== Ribosomal protein L37 (Rpl37) in Cavia porcellus [A0A286XX70] ==

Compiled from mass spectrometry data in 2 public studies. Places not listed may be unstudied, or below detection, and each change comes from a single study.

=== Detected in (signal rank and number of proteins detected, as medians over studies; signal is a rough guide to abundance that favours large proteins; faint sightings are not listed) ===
- retina [#1700 of 6600 (1 study)]
- sclera [#1900 of 6100 (1 study)]
- choroid [#2600 of 6700 (1 study)]

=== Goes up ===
- aortic constriction plus isoproterenol heart failure vs sham control [left ventricle free wall of guinea pig hearts]: 1.4× (n=4)